Title: MTPAP, Uncharacterized protein, Gallus gallus

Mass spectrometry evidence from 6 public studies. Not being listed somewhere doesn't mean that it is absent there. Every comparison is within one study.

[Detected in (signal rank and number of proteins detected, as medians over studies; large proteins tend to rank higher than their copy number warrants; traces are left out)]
- DT40 cells [no. 1300 of 5100 (2 studies, 1200 to 1400)]
- chondrogenic micromass culture [no. 2600 of 5900 (1 study)]
- liver [no. 2600 of 5300 (1 study)]
- midbrain [no. 3800 of 5800 (1 study)]

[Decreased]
- chondrogenic micromass cultures from chicken embryonic limb bud chondroprogenitor cells; day 15 vs day 1 of chondrogenic culture: 2.2-fold (n=3)
- chondrogenic micromass cultures from chicken embryonic limb bud chondroprogenitor cells; day 6 vs day 1 of chondrogenic culture: 2.4-fold (n=3)

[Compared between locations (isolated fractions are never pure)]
- Gallus gallus embryo cells; migrasomes (trypsin) vs cell body: 1.8-fold higher (n=2)